TG 18:1_16:2_16:1

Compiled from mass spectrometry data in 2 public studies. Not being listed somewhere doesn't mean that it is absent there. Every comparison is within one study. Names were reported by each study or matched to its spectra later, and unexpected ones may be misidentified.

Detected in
  blood plasma (Homo sapiens): 1 study
  lung (Mus musculus): 1 study
  lung (Mus musculus with Mycobacterium tuberculosis): 1 study

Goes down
  12 weeks after Mycobacterium tuberculosis infection vs uninfected, in lung of adult female BALB/c mice: 2.2× (n=5)